# PMT2 (Dolichyl-phosphate-mannose--protein mannosyltransferase 2) in Candida albicans

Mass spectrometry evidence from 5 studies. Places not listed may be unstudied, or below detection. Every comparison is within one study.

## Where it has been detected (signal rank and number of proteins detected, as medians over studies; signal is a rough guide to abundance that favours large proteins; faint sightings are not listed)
cultured cells; no. 860 of 3600 (3 studies, 750 to 1300)
bone marrow-derived macrophages (Mus musculus with Candida albicans); no. 2000 of 9300 (1 study)

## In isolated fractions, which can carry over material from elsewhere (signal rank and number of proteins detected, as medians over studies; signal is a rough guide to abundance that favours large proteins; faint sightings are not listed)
cultured cells, mitochondria; no. 180 of 2000 (1 study)

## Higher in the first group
Lee medium vs YNB minimal medium, in Candida albicans SC5314 cells: 1.7x (n=4)
Spider medium vs YNB minimal medium, in Candida albicans SC5314 cells: 1.9x (n=4)